## Tetratricopeptide repeat protein (BT_4557), Bacteroides thetaiotaomicron

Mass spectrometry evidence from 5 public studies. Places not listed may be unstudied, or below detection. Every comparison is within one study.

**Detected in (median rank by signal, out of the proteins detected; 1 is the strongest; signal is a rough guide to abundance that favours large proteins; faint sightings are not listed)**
  cultured cells: no. 870 of 1900 (4 studies, 550 to 1000)
  cultured cells (Bacteroides thetaiotaomicron with Agathobacter rectalis): no. 980 of 2000 (1 study)

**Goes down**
  outer membrane vesicles from cultures of Bacteroides thetaiotaomicron VPI-5482; glucose-6-phosphate dehydrogenase (BT1221) deletion vs wild type: 2.9× (n=5)